== At2g19790 (AP-4 complex subunit sigma) in Arabidopsis thaliana ==

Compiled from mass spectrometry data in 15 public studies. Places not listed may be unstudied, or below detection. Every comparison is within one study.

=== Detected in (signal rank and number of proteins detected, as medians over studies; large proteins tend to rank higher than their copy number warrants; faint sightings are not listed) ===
root: rank 2200 of 7600 (3 studies, 2000 to 3400)
seed: rank 3100 of 7800 (1 study)
cultured cells: rank 2200 of 3500 (3 studies, 1800 to 3300)
seedling: rank 3000 of 5500 (4 studies, 1800 to 3800)
cell suspension culture: rank 3300 of 4800 (1 study)
whole plant: rank 5000 of 7700 (2 studies, 2900 to 7200)

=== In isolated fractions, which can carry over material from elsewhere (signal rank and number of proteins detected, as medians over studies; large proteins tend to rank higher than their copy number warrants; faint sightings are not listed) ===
cultured cells, clathrin-coated vesicles: rank 350 of 3400 (1 study)

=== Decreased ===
Arabidopsis thaliana Col-0 plants; carbon starvation vs control with carbon: 2.6× (n=4)
Arabidopsis thaliana plants; carbon starvation vs control with carbon, in atg5 knockout: 2× (n=4)
Arabidopsis thaliana plants; carbon starvation vs control with carbon, in atg7 knockout: 2.3× (n=4)
Arabidopsis thaliana plants; carbon starvation vs control with carbon, in atg8 nine-gene mutant: 2.4× (n=4)